Glycine max GLYMA_09G070300 aldehyde dehydrogenase (NAD(+))

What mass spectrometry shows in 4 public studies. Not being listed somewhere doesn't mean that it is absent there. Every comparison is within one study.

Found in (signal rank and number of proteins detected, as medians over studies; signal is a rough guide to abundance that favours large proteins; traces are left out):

* radicle	no. 110 of 3100 (1 study)
* root	no. 330 of 5500 (1 study)
* miso (microbial community with Glycine max)	no. 270 of 1200 (1 study)
* tofu	no. 390 of 1300 (1 study)
* leaf	no. 3600 of 7200 (1 study)